At1g50020 F2J10.10 protein, Arabidopsis thaliana [AT1G50020]

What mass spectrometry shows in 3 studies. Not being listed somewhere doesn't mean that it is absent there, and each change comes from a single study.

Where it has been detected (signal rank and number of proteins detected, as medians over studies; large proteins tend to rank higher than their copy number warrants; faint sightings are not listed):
• whole plant  #3400 of 10000 (1 study)

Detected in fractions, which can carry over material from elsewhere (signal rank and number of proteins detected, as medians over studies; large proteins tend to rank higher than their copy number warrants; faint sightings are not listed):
• shoot, thylakoids  #640 of 2600 (1 study)

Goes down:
• leaves of 28-day-old Arabidopsis thaliana plants; pNHP2 line vs wild type: 1.6× (n=3)